tnc – Tenascin C, Danio rerio

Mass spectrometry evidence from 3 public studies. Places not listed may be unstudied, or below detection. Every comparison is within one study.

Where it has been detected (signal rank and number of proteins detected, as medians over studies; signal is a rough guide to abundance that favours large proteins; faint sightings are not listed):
  larval trunk; no. 390 of 5700 (1 study)
  larva; no. 300 of 1300 (1 study)
  embryo; no. 2900 of 7700 (1 study)